**Actr2 Actin-related protein 2, Rattus norvegicus [Q5M7U6]**

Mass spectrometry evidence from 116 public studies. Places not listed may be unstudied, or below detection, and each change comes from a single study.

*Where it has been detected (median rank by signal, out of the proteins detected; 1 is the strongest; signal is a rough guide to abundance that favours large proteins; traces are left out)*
- thymus: #100 of 3800 (1 study)
- spleen: #110 of 2600 (1 study)
- glomerulus: #200 of 6200 (1 study)
- NR8383 cells: #180 of 3700 (2 studies, 150 to 210)
- cerebellum molecular layer: #270 of 5100 (1 study)
- NR8383 macrophages: #150 of 1300 (1 study)
- primitive heart tube: #360 of 7100 (1 study)
- PC12 cells: #270 of 3600 (3 studies, 220 to 660)
- medial amygdala: #310 of 4500 (1 study)
- heart primordium: #400 of 7200 (1 study)
- cerebellar white matter: #330 of 4900 (1 study)
- bone marrow mesenchymal stromal cells: #400 of 7300 (1 study)
- prostate: #310 of 3900 (1 study)
- cultured neuronal cells: #400 of 6300 (1 study)
- lung: #390 of 5100 (3 studies, 240 to 500)
- medial prefrontal cortex: #390 of 4500 (1 study)
- kidney tubules: #480 of 5900 (1 study)
- neocortex: #360 of 3300 (1 study)
- cortical neurons: #380 of 3300 (2 studies, 340 to 420)
- hippocampus: #420 of 4000 (11 studies, middle half 220 to 480)
- brain: #400 of 3200 (9 studies, middle half 330 to 520)
- lateral septum: #450 of 3800 (1 study)
- cerebral cortex: #470 of 3900 (1 study)
- colon: #330 of 1800 (1 study)
- astrocytes: #370 of 2200 (2 studies, 370 to 380)
- frontal cortex: #620 of 5800 (2 studies, 420 to 830)
- nucleus accumbens: #630 of 5900 (2 studies, 570 to 690)
- kidney: #530 of 4000 (6 studies, 460 to 640)
- spinal cord: #690 of 5500 (4 studies, 410 to 1700)
- C6 cells: #300 of 1100 (2 studies, 280 to 320)
- R28 cells: #620 of 4200 (1 study)
- bronchoalveolar lavage fluid: #320 of 1100 (1 study)
- skin: #270 of 780 (1 study)
- INS-1 cells: #690 of 5000 (1 study)
- submandibular gland: #700 of 4700 (1 study)
- trigeminal ganglion: #710 of 4800 (1 study)
- INS-1E cells: #820 of 6300 (2 studies, 570 to 1100)
- visual cortex: #450 of 1900 (1 study)
- cochlea: #470 of 2000 (1 study)
- ovary: #550 of 2400 (1 study)
- heart ventricle: #570 of 2100 (1 study)
- RCS cells: #730 of 3400 (1 study)
- testis: #700 of 3000 (4 studies, 660 to 1100)
- cardiomyocytes: #760 of 3500 (4 studies, 340 to 1400)
- oligodendrocyte precursor cells: #760 of 3400 (1 study)
- right atrium: #990 of 5700 (1 study)
- left atrium: #1000 of 5600 (1 study)
- left ventricle: #1000 of 5400 (1 study)
- skeletal muscle: #710 of 2600 (2 studies, 700 to 720)
- liver: #810 of 3300 (13 studies, middle half 640 to 990)
- cardiac fibroblasts: #760 of 2800 (1 study)
- right ventricle: #810 of 3200 (2 studies, 630 to 990)
- Sertoli cells: #980 of 4400 (1 study)
- neurointermediate lobe of pituitary: #1400 of 7400 (2 studies, 1300 to 1400)
- cardiomyocyte-neuron co-culture: #790 of 2500 (1 study)
- biotube graft: #680 of 1600 (1 study)
- heart left ventricle: #1000 of 3300 (4 studies, 820 to 1200)
- spinal dorsal horn: #740 of 1700 (1 study)
- muscle: #720 of 1400 (1 study)
- blood: #710 of 1400 (1 study)
- urine: #850 of 1900 (1 study)
- heart: #1200 of 3100 (12 studies, middle half 880 to 1600)
- INS-1 832/13 cells: #1200 of 3200 (1 study)
- atrial cardiomyocytes: #1500 of 4400 (1 study)
- primary hepatocytes: #1100 of 2200 (1 study)
- spermatocytes: #1600 of 4300 (1 study)
- spermatids: #1700 of 4200 (1 study)

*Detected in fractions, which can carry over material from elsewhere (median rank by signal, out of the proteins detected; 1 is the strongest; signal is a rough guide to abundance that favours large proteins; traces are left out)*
- INS-1E cells, cytoplasm: #220 of 6800 (1 study)
- brain, synaptic vesicles: #160 of 2300 (2 studies, 120 to 200)
- PC12 cells, culture medium: #170 of 1900 (1 study)
- forebrain, nucleus: #130 of 850 (1 study)
- cultured neuronal cells, culture medium: #260 of 2900 (1 study)
- hippocampus, synaptosomes: #240 of 2100 (1 study)
- NR8383 cells, culture medium: #150 of 780 (1 study)
- INS-1E cells, nucleus: #550 of 9300 (1 study)
- frontal cortex, synaptosomes: #500 of 6700 (1 study)
- cultured neurons, membranes: #340 of 2300 (1 study)
- prefrontal cortex, non-synaptic mitochondria: #230 of 960 (1 study)
- prefrontal cortex, cytosol: #270 of 1200 (2 studies)
- prefrontal cortex, synaptosomes: #330 of 1800 (1 study)
- hippocampus, synaptoneurosomes: #500 of 3800 (1 study)
- striatum, membranes: #530 of 2400 (1 study)
- spermatids, manchette: #480 of 1700 (1 study)
- L6 myoblasts, membranes: #1700 of 6200 (1 study)

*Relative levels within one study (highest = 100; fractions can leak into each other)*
- spleen 100, brain 87, lung 60, kidney 40, down to skeletal muscle 14
- lung 100, kidney 82, skeletal muscle 52, testis 30
- brain 100, kidney 74, liver 51, testis 43
- fractions of INS-1E cells: cytoplasm 100, nucleus 50, whole 28, membranes 3

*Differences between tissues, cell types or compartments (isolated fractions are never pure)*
- brain vs liver — Rattus norvegicus — 1.9x higher (n=3)
- defect callus with scaffold vs contralateral bone, diabetic rats, 21 days — femoral bone tissue of rats — 1.4x lower (n=4)
- cytoplasm vs total lysate — Rattus norvegicus INS-1E cells — 2.6x higher (n=3)
- membrane fraction vs total lysate — Rattus norvegicus INS-1E cells — 12x lower (n=3)
- nucleus vs total lysate — Rattus norvegicus INS-1E cells — 1.7x higher (n=3)
- tubules vs glomeruli, after ex vivo perifusion — Rattus norvegicus — 2.5x lower (n=3)
- liver vs brain — Rattus norvegicus — 3.5x lower (n=8, technical repeats)
- skeletal muscle vs liver, both fresh frozen — Rattus norvegicus — 2.1x lower (n=4)
- testis vs liver, both fresh frozen — Rattus norvegicus — 1.7x lower (n=4)
- testis vs kidney — Rattus norvegicus — 2.7x lower (n=4)